**Cacul1 CDK2-associated and cullin domain-containing protein 1 in Rattus norvegicus**

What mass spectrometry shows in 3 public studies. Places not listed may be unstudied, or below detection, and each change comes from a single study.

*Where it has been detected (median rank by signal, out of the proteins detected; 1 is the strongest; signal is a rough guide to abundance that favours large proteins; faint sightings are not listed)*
• submandibular gland  rank 2700 of 4700 (1 study)
• heart primordium  rank 3500 of 7200 (1 study)
• primitive heart tube  rank 4100 of 7100 (1 study)
• INS-1E cells  rank 5100 of 10000 (1 study)

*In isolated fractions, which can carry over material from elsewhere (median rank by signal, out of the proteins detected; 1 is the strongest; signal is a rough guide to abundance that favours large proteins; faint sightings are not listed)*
• INS-1E cells, nucleus  rank 2600 of 9300 (1 study)

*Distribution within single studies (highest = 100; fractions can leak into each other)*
• fractions of INS-1E cells: nucleus 100, cytoplasm 36, whole 31, membranes 12

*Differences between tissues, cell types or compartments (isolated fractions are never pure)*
• Rattus norvegicus INS-1E cells; membrane fraction vs total lysate: 3.1x lower (n=3)
• Rattus norvegicus INS-1E cells; nucleus vs total lysate: 3x higher (n=3)